Gallus gallus C9ORF58 – Allograft inflammatory factor 1-like protein [X2J6L4]

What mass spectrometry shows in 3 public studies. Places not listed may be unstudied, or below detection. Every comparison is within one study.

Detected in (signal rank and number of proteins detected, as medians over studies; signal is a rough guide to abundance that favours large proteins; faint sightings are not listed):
- liver: rank 2700 of 5300 (1 study)
- chondrogenic micromass culture: rank 3900 of 5900 (1 study)

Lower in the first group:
- chondrogenic micromass cultures from chicken embryonic limb bud chondroprogenitor cells | day 15 vs day 1 of chondrogenic culture | quantified only in Day 1 (n=3)
- chondrogenic micromass cultures from chicken embryonic limb bud chondroprogenitor cells | day 6 vs day 1 of chondrogenic culture | 2.1× (n=3)

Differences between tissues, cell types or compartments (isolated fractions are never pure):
- Gallus gallus embryo cells | migrasomes (collagen) vs cell body | 1.4× higher (n=3)